## Cacul1 (CDK2-associated and cullin domain-containing protein 1) in Mus musculus [Q8R0X2]

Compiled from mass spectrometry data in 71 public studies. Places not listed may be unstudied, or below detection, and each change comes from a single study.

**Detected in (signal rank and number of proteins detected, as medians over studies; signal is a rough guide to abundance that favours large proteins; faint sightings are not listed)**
- spermatogonia — rank 2200 of 7300 (1 study)
- IMG microglial cells — rank 2500 of 8100 (1 study)
- MEF cells — rank 2200 of 5100 (1 study)
- bone marrow-derived macrophages — rank 3100 of 6300 (6 studies, 2800 to 3700)
- adipose tissue — rank 3100 of 6500 (1 study)
- colon epithelial cells — rank 3300 of 6200 (2 studies, 3000 to 3600)
- BV-2 cells — rank 3300 of 6200 (3 studies, 2700 to 4000)
- immortalized bone marrow-derived macrophages — rank 3200 of 5700 (2 studies, 3000 to 3400)
- B cells — rank 3600 of 7000 (2 studies, 3000 to 4200)
- Th2 cells — rank 3700 of 7200 (1 study)
- lung — rank 3600 of 6800 (2 studies, 2800 to 4400)
- muscle stem cells — rank 3800 of 6900 (1 study)
- hematopoietic progenitor cells — rank 3700 of 6600 (1 study)
- NIH-3T3 cells — rank 3800 of 6800 (2 studies, 3000 to 4600)
- blood progenitor cells — rank 4300 of 8300 (1 study)
- liver — rank 4100 of 7200 (9 studies, middle half 3100 to 4500)
- lung adenocarcinoma cells — rank 3600 of 5500 (1 study)
- microglia — rank 4200 of 7000 (3 studies, 3700 to 5800)
- primary neurons — rank 4900 of 9200 (1 study)
- astrocytes — rank 4000 of 6100 (1 study)
- embryonic stem cells — rank 4400 of 7200 (5 studies, 3300 to 4700)
- CD8+ T cells — rank 4400 of 7100 (3 studies, 3100 to 4700)
- γδT17 cells — rank 4100 of 6100 (1 study)
- kidney — rank 5000 of 8700 (2 studies, 3800 to 6100)
- embryonic fibroblasts — rank 4500 of 6900 (5 studies, 3000 to 5500)
- bone marrow inflammatory monocytes — rank 4400 of 6700 (1 study)
- spermatocytes — rank 4500 of 7000 (1 study)
- RAW264.7 cells — rank 4300 of 6200 (1 study)
- T cells — rank 4600 of 6800 (2 studies, 4100 to 5100)
- posterior presomitic mesoderm — rank 4900 of 7400 (1 study)
- gonadal white adipocytes — rank 5000 of 7600 (1 study)
- C2C12 cells — rank 4900 of 7200 (1 study)
- cultured microglia — rank 4900 of 7000 (1 study)
- anterior presomitic mesoderm — rank 5100 of 7500 (1 study)
- Hepa 1-6 cells — rank 5300 of 7800 (1 study)
- somites — rank 5400 of 7800 (1 study)
- brain — rank 6400 of 9900 (1 study)
- glomeruli — rank 6600 of 9700 (1 study)

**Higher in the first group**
- CD19+ B cells sorted from lymph nodes of adult C57BL/6 mice; LPS and IL-4 (24 h) vs naive: 1.7x (n=3)
- blastocysts from C57BL/6J female x PWK/PhJ male mice, cultured in vitro from 8-cell embryos vs full-grown oocytes of C57BL/6J female mice; blastocyst vs full-grown oocyte: quantified only in Blastocyst (n=2)
- CD8+ T cells from wild-type mice; CD3/CD28 stimulation for 48 h vs not stimulated, Foxk1 knockout: 1.7x (n=4)
- immortalized bone-marrow-derived macrophages from mice; Pam3CSK4 priming then transfected Kdo2-lipid A vs untreated: quantified only in Primed + Kdo2 (n=3)
- allograft tumors of mouse melanoma cells grown in C57BL/6 mice; Ndufs4 knockout vs non-targeting control: 1.4x (n=4)
- sorted male germ cells from mouse testis; round spermatids vs late diplotene spermatocytes: 5.7x (n=3)

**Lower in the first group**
- primary B cells from mouse lymph nodes; activated vs naive: 1.5x (n=3)
- EpCAM+ colonic epithelial cells sorted from distal colon of C57BL/6 mice; wild-type C. rodentium-attached cells (6 dpi) vs uninfected: 2.1x (n=3)
- EpCAM+ colonic epithelial cells sorted from distal colon of C57BL/6 mice; CRM12 C. rodentium-attached cells (6 dpi) vs uninfected: 1.8x (n=3)
- mouse embryonic fibroblasts and early iPSC colonies during reprogramming with Yamanaka factors; CYLD-deficient vs wild-type, day 3 of reprogramming: 2.2x (n=3)
- mouse embryonic fibroblasts and early iPSC colonies during reprogramming with Yamanaka factors; CYLD-deficient vs wild-type, day 4 of reprogramming: 1.7x (n=3)
- mouse Hepa1-6 hepatoma cells; 6-AN/Cys@ZIF-8 (24 h) vs untreated: 1.9x (n=4)
- cultured primary mouse mast cells; IgE and IL-4 vs untreated: 2.2x (n=4)
- mouse embryonic fibroblast (MEF) cells; osmotic stress (sucrose 450 mosm/L, 24 h) vs control medium, both mock transfected: 1.6x (n=5)
- sorted male germ cells from mouse testis; zygotene vs leptotene spermatocytes: 2.2x (n=3)

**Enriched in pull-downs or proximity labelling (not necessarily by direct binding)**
- streptavidin pull-downs of biotinylated proteins from cortex of adult mice with astrocyte-specific AAV expression; astrocyte TurboID pull-down vs tdTomato control pull-down, both PBS-injected: quantified only in TurboID PBS (n=3)
- streptavidin pull-downs of biotinylated proteins from cortex of adult mice with astrocyte-specific AAV expression; astrocyte TurboID pull-down vs tdTomato control pull-down, both LPS-injected: quantified only in TurboID LPS (n=3)
- anti-HA pull-downs from mouse B3 pre-B cells; HA-IKZF1 wild-type pull-down vs control cells pull-down: quantified only in IKZF1 wild type (n=3)
- biotinylated proteins captured from hippocampal CA1 pyramidal neurons of mice; Homer1 intrabody-TurboID vs control TurboID: 3.6x (n=4)

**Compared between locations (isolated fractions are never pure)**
- Mus musculus; liver vs brain: 1.5x higher (n=2)

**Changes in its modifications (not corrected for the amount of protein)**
- S366 phosphorylation (Q8R0X2): mouse embryonic stem cells grown in SILAC medium; etoposide (0.5 µM, 4 h) vs untreated: 3x lower (n=2)